DUSP6, Dual specificity protein phosphatase 6 in Homo sapiens

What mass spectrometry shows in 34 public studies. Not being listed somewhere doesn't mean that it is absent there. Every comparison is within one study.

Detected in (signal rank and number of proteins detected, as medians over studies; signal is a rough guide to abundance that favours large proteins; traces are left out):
  iPSC-derived cardiomyocytes | no. 3500 of 8600 (2 studies, 2700 to 4400)
  PC-3 cells | no. 3800 of 9000 (1 study)
  dermal microvascular endothelial cells | no. 4000 of 6500 (1 study)
  THP-1 macrophages | no. 4300 of 7100 (1 study)
  H441 cells | no. 4600 of 7700 (2 studies, 4200 to 5000)
  LM2 cells | no. 4600 of 7100 (1 study)
  cultured breast cell line | no. 4700 of 6900 (1 study)
  SH-SY5Y cells | no. 5000 of 7500 (1 study)
  SW480 cells | no. 5600 of 8800 (2 studies, 4900 to 6300)

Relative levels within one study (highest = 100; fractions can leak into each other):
  CAL-51 cells 100, HCC1143 cells 19, HCC38 cells 13, T47D cells 12, down to MCF7 cells 5
  MDA-MB-231 cells 100, MDA-MB-453 cells 76, SUM185PE cells 48, BT-549 cells 46, down to HCC2157 cells 23
  ALL-SIL cells 100, CCRF-HSB-2 cells 94, DND-41 cells 73, MHH-CALL-4 cells 67, down to Jurkat cells 5

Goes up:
  MG132 (from 2 h after infection) vs no MG132, in vaccinia virus infection at 12 h, in human HFFF-TERT fibroblasts: 5.1× (n=3)
  chronic BRAF-inhibitor resistant vs parental, both DMSO-treated, in human K029A melanoma cells: 2.5× (n=3)
  pitavastatin plus GGPP vs pitavastatin alone, in BRAF-inhibitor resistant cells, in human K029A melanoma cells: 1.6× (n=3)
  triciribine (6 h) vs DMSO (6 h), in human P12-ICHIKAWA T-cell acute lymphoblastic leukemia cells: 1.4× (n=4)
  triciribine (24 h) vs DMSO (24 h), in human P12-ICHIKAWA T-cell acute lymphoblastic leukemia cells: 1.4× (n=4)
  β-boswellic acid (50 µM, 48 h) vs untreated, in human PC-3 prostate cancer cells: 1.7× (n=3)
  10 µM TBBPA vs DMSO (4 days), in in vitro differentiated human SGBS adipocytes: 1.9× (n=4)
  rosiglitazone vs DMSO (8 days), in in vitro differentiated human SGBS adipocytes: 1.7× (n=3)
  10 µM TBBPS vs DMSO (8 days), in in vitro differentiated human SGBS adipocytes: 2.8× (n=4)
  10 µM TCBPA vs DMSO (8 days), in in vitro differentiated human SGBS adipocytes: 2.2× (n=4)
  10 µM TCBPS vs DMSO (8 days), in in vitro differentiated human SGBS adipocytes: 2× (n=4)

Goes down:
  100 U interferon-beta vs vehicle at time point 6, in primary human CD4 T cells: 2.1× (n=4)
  acetaminophen plus interleukin-6 vs interleukin-6 alone, in human HepG2 hepatoma cells: 2× (n=3)
  diclofenac plus interleukin-6 vs interleukin-6 alone, in human HepG2 hepatoma cells: 3.3× (n=3)
  diclofenac vs DMSO vehicle, in human HepG2 hepatoma cells: 2.7× (n=3)
  day 1 vs day 0 of neuronal differentiation, in H9 human embryonic stem cells differentiating into induced neurons by NGN2 induction: 6.3× (n=2)
  day 2 vs day 0 of neuronal differentiation, in H9 human embryonic stem cells differentiating into induced neurons by NGN2 induction: 15× (n=2)
  day 4 vs day 0 of neuronal differentiation, in H9 human embryonic stem cells differentiating into induced neurons by NGN2 induction: 8.3× (n=2)
  day 6 vs day 0 of neuronal differentiation, in H9 human embryonic stem cells differentiating into induced neurons by NGN2 induction: 12× (n=2); this study has 3 more such comparisons
  day 7 of neuronal induction vs undifferentiated iPSCs, in human iPSC-derived cells carrying doxycycline-inducible NGN2, cultured feeder-free: quantified only in iPSC (n=3)
  day 14 of neuronal induction vs undifferentiated iPSCs, in human iPSC-derived cells carrying doxycycline-inducible NGN2, cultured feeder-free: quantified only in iPSC (n=3)
  day 60 vs day 5 of maturation, wild type, in human iPSC-derived cardiomyocytes: quantified only in WT day 5 (n=3)
  day 3 of neuronal differentiation vs undifferentiated iPSCs, in human KOLF2.1J iPSCs differentiated into neurons in culture: 180× (n=5)
  day 7 of neuronal differentiation vs undifferentiated iPSCs, in human KOLF2.1J iPSCs differentiated into neurons in culture: 24× (n=5)
  day 10 of neuronal differentiation vs undifferentiated iPSCs, in human KOLF2.1J iPSCs differentiated into neurons in culture: 5.2× (n=5)
  day 14 of neuronal differentiation vs undifferentiated iPSCs, in human KOLF2.1J iPSCs differentiated into neurons in culture: 8.4× (n=5); this study has 2 more such comparisons
  pitavastatin (24 h) vs DMSO, in BRAF-inhibitor resistant cells, in human K029A melanoma cells: 1.8× (n=3)
  pitavastatin (24 h) vs DMSO, in LacZ-expressing cells, in chronically BRAF-inhibitor adapted human K029A melanoma cells: 1.6× (n=3)
  squamous cell carcinoma vs adenocarcinoma, in early-stage non-small cell lung cancer tumours: 1.3× (n=32)
  day 3 vs day 0 of neuronal induction, 2D culture, in human ReNcell neural stem cells differentiated into neurons: 10× (n=2)
  day 8 vs day 0 of neuronal induction, 2D culture, in human ReNcell neural stem cells differentiated into neurons: 4.7× (n=2)
  day 18 vs day 0 of neuronal induction, 2D culture, in human ReNcell neural stem cells differentiated into neurons: 4.7× (n=2)
  day 3 vs day 0 of neuronal induction, 3D culture, in human ReNcell neural stem cells differentiated into neurons: 5.9× (n=2); this study has 2 more such comparisons
  MVA infection (4 h) vs mock-infected (4 h), in PMA-differentiated human THP-1 macrophages: 10× (n=2)
  MVA infection (12 h) vs mock-infected (12 h), in PMA-differentiated human THP-1 macrophages: 12× (n=2)
  MVA infection with cytosine arabinoside (12 h) vs mock-infected (12 h), in PMA-differentiated human THP-1 macrophages: 8.3× (n=2)
  heat-inactivated MVA (12 h) vs mock-infected (12 h), in PMA-differentiated human THP-1 macrophages: 1.7× (n=2)
  laminar shear stress vs static, in human umbilical vein endothelial cells (HUVEC) cultured under flow or static conditions: 2.3× (n=4)
  oscillatory shear stress vs static, in human umbilical vein endothelial cells (HUVEC) cultured under flow or static conditions: 2.1× (n=4)

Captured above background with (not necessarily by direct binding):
  FLAG-MAPK1 pull-down vs empty vector pull-down, in anti-FLAG pull-downs from human HCT116 colon cancer cells: 4× (n=6)
  FLAG-SOCS1 pull-down vs empty vector pull-down, in anti-FLAG pull-downs from human HKE3 cells: 3.6× (n=6)

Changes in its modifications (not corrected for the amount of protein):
  S331 phosphorylation (Q16828): 8 days vs 0 min of differentiation, in human pluripotent stem cells differentiating into cerebral organoids: 1.9× higher (n=4)
  S351 phosphorylation (Q16828): 10% serum (10 min) vs untreated, in human cardiac myocytes (HCM) in culture: 1.6× lower (n=4)
  S351 phosphorylation (Q16828): VEGFA (5 min) vs untreated, in human coronary artery endothelial cells in culture: 4.6× higher (n=4)
  S351 phosphorylation (Q16828): 10% serum (10 min) vs untreated, in human DLD-1 cells: 2.9× higher (n=4)
  S351 phosphorylation (Q16828): 10% serum (10 min) vs untreated, in human HepG2 cells: 2.2× higher (n=4)
  S351 phosphorylation (Q16828): 10% serum (10 min) vs untreated, in human ML-1 cells: 2.4× higher (n=4)
  S351 phosphorylation (Q16828): cisplatin for 24 h vs untreated, V5-CT45 cells, in human OVCAR5 ovarian cancer cells: 3.3× higher (n=4)
  S351 phosphorylation (Q16828): trametinib (1 µM, 2 h) vs DMSO, in human WM239a melanoma cells stably expressing BRAF V600E: 16× lower (n=4)
  T240 phosphorylation (Q16828): trametinib (1 µM, 2 h) vs DMSO, in human WM239a melanoma cells stably expressing BRAF V600E: 17× lower (n=4)
  Y363 phosphorylation (Q16828): 10% serum (10 min) vs untreated, in human cardiac myocytes (HCM) in culture: 2.9× lower (n=4)
  Y363 phosphorylation (Q16828): 10% serum (10 min) vs untreated, in human HepG2 cells: 8.5× higher (n=4)